LOC100276013 (Protein CURVATURE THYLAKOID 1A chloroplastic), Zea mays

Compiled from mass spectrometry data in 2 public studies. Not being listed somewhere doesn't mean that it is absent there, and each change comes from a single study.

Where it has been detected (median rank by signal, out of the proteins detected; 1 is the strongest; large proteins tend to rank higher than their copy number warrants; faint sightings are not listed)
leaf [#700 of 1200 (1 study)]

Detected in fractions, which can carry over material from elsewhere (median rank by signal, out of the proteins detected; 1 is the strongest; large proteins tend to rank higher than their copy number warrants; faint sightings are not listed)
leaf, depleted of abundant proteins [#470 of 2100 (1 study)]

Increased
low nitrogen (10% N) vs high nitrogen (100% N) [leaves of popcorn inbred line P2 (high nitrogen use efficiency) at V6 stage]: 1.7× (n=3)